# CWC22 – Pre-mRNA-splicing factor CWC22 homolog in Sus scrofa

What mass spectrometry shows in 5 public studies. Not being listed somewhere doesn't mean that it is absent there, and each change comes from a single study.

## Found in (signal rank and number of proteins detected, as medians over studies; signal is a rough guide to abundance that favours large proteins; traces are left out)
granulosa cells: rank 1500 of 3700 (2 studies, 960 to 2000)
pancreatic ductal organoids: rank 4000 of 8300 (1 study)
endometrium: rank 3500 of 5100 (1 study)
anterior pituitary cells: rank 4200 of 6400 (1 study)